## Adamts2, A disintegrin and metalloproteinase with thrombospondin motifs 2 in Mus musculus

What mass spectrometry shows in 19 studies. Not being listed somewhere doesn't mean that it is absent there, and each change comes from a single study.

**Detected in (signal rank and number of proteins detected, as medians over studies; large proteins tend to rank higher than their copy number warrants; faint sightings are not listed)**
cerebrospinal fluid; rank 500 of 1100 (7 studies, 320 to 1800)
amniotic fluid; rank 370 of 530 (1 study)
lung fibroblasts; rank 1900 of 7100 (1 study)
pulmonary artery smooth muscle cells; rank 1100 of 2200 (1 study)
blood plasma; rank 1100 of 2400 (1 study)
thoracic aorta; rank 5300 of 7900 (1 study)

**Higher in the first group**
low-quality vs standard-quality feeder layer, medium at 6 h — conditioned medium of lethally irradiated mouse 3T3-J2 fibroblast feeder cells — 2.5× (n=3)
DSS colitis day 10 vs healthy — decellularized extracellular matrix of colon from mice — 2.8× (n=5)
smooth muscle-specific LRP1 knockout vs wild type — superior mesenteric artery of 14-week-old mice — quantified only in LRP1 knockout (n=4)
proximal tubule megalin deletion vs Cre-negative control, before cardiac arrest and CPR — 24 h urine collections from adult LRP2(fl/fl);apoE-Cre mice — 8× (n=2)

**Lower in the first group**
cold (5 °C) vs thermoneutral (30 °C), 3 weeks — small-protein-enriched blood plasma of male C57BL/6J mice — 1.7× (n=8)
18 months vs 3 months of age, A30P transgenic — cerebrospinal fluid of mice — 1.8× (n=6)
14-week-old vs 4-week-old females — sciatic nerve of C57BL/6J mice — quantified only in female 4 wk (n=3)

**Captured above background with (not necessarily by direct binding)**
LysoTag lysosome IP vs mock IP, wild-type VPS35 — anti-HA pull-downs from immortalized mouse embryonic fibroblasts — quantified only in WT lysosome IP (n=6)
LysoTag lysosome IP vs mock IP, VPS35 D620N — anti-HA pull-downs from immortalized mouse embryonic fibroblasts — quantified only in D620N lysosome IP (n=6)
LysoTag lysosome IP vs mock IP — anti-HA pull-downs from homozygous VPS35 D620N knock-in mouse embryonic fibroblasts — quantified only in DMSO lysosome IP (n=6)